# C4B63_13g236 (40S ribosomal protein S18), Trypanosoma cruzi

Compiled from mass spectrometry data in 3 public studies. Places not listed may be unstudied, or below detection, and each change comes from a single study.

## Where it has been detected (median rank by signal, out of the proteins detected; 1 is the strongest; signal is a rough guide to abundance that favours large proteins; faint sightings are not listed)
* trypomastigotes	no. 100 of 2300 (1 study)

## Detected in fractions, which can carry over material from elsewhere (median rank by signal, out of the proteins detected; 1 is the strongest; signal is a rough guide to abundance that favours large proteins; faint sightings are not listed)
* cultured cells, soluble fraction	no. 490 of 2000 (1 study)

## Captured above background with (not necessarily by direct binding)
* tag pull-downs from Trypanosoma cruzi Dm28c epimastigotes expressing GFP-tagged proteins; eIF4E3-GFP pull-down vs GFP alone, nutritional stress: 2.9x (n=3)